**PET117 (Protein PET117 homolog, mitochondrial) in Homo sapiens**

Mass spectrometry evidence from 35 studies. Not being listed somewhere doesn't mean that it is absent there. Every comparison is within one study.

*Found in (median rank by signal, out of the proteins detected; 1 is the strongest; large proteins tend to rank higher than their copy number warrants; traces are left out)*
- HT-1080 cells  #2900 of 5000 (1 study)
- iPSC-derived cardiomyocytes  #3600 of 6400 (2 studies, 3200 to 3900)
- Huh7 cells  #4000 of 7400 (1 study)
- PC-3 cells  #4600 of 9000 (1 study)
- HepG2 cells  #4500 of 8400 (2 studies, 2600 to 6300)
- mobilized peripheral blood CD34+ cells  #4500 of 8300 (1 study)
- HCT116 cells  #4300 of 7400 (1 study)
- luminal progenitor cells  #3900 of 5800 (1 study)
- LNCaP cells  #4800 of 8800 (1 study)
- induced pluripotent stem cells  #4700 of 7900 (1 study)
- mesenchymal stem cells  #4500 of 6800 (1 study)
- SW1463 cells  #5200 of 8600 (1 study)
- HEK293T cells  #5800 of 8500 (2 studies, 5600 to 5900)
- MIA PaCa-2 cells  #5800 of 8600 (1 study)
- NCI-H929 cells  #5800 of 8500 (1 study)
- MM.1S cells  #5800 of 8300 (1 study)

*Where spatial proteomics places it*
- mitochondrion  NCI-H1568 cells, NCI-H1975 cells, NCI-H2009 cells, NCI-H727 cells, MRC-5 cells, HEK293 cells
- mitochondrial membrane  HCC827 cells, MCF7 cells, NCI-H322 cells, U251 cells

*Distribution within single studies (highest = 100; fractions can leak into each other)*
- prostate cancer cell lines 100, autonomic ganglia cancer cell lines 95, central nervous system cancer cell lines 92, endometrium cancer cell lines 86, down to haematopoietic and lymphoid cancer cell lines 41
- MCF7 cells 100, T47D cells 76, SUM149PT cells 68, CAL-51 cells 61, down to HCC38 cells 35
- P12-ICHIKAWA cells 100, MOLT-4 cells 90, KARPAS-45 cells 80, DND-41 cells 76, down to LC4-1 cells 26

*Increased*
- YRDC knockdown vs control knockdown, both in high threonine medium — human GSC456 glioblastoma stem cells — 1.4-fold (n=4)
- chronic heat stress 39 °C for 1 day vs 37 °C, Hsp90α knockout — human HEK293T cells — 1.7-fold (n=3)
- diclofenac plus interleukin-6 vs interleukin-6 alone — human HepG2 hepatoma cells — 1.6-fold (n=3)
- narciclasine (24 h) vs DMSO — human HMC3 microglial cells — 1.5-fold (n=3)
- Torin2 (24 h) vs DMSO — human HMC3 microglial cells — 1.8-fold (n=3)
- day 7 of differentiation vs day 0 iPSCs — human Ff-I01 iPSCs differentiated into hepatocyte-like cells in 2D culture — 1.8-fold (n=3)
- day 9 of differentiation vs day 0 iPSCs — human Ff-I01 iPSCs differentiated into hepatocyte-like cells in 2D culture — 2.2-fold (n=3)
- day 11 of differentiation vs day 0 iPSCs — human Ff-I01 iPSCs differentiated into hepatocyte-like cells in 2D culture — 2.2-fold (n=3)
- day 13 of differentiation vs day 0 iPSCs — human Ff-I01 iPSCs differentiated into hepatocyte-like cells in 2D culture — 4.2-fold (n=3)
- day 21 of differentiation vs day 0 iPSCs — human Ff-I01 iPSCs differentiated into hepatocyte-like cells in 2D culture — 5.3-fold (n=3)
- hepatocellular carcinoma vs intrahepatic cholangiocarcinoma on normal liver — fresh-frozen tumour tissue from patients with liver or bile duct cancers — 5.2-fold (n=6)
- rosiglitazone vs DMSO (8 days) — in vitro differentiated human SGBS adipocytes — 2-fold (n=3)

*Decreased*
- elesclomol with CuCl2 vs vehicle (DMSO) — human HT-1080 fibrosarcoma cells — 1.5-fold (n=3)
- serum starvation (0.01% FBS, 1 day) vs complete medium — proliferative early-passage human IMR90 lung fibroblasts — 1.7-fold (n=3)
- day 2 vs day 0 of neuronal differentiation — H9 human embryonic stem cells differentiating into induced neurons by NGN2 induction — 1.4-fold (n=2)
- day 6 vs day 0 of neuronal differentiation — H9 human embryonic stem cells differentiating into induced neurons by NGN2 induction — 1.3-fold (n=2)
- day 8 vs day 0 of neuronal differentiation — H9 human embryonic stem cells differentiating into induced neurons by NGN2 induction — 1.4-fold (n=2)
- day 10 vs day 0 of neuronal differentiation — H9 human embryonic stem cells differentiating into induced neurons by NGN2 induction — 1.4-fold (n=2)
- day 12 vs day 0 of neuronal differentiation — H9 human embryonic stem cells differentiating into induced neurons by NGN2 induction — 1.4-fold (n=2)
- IFN-γ (48 h) vs no IFN-γ, both with negative control siRNA — human NCI-H1944 lung adenocarcinoma cells — 1.3-fold (n=3)

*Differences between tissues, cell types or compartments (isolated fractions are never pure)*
- MoVes vs small EVs — extracellular vesicles from human MDA-MB-231 breast cancer cells — quantified only in MoVes (n=3)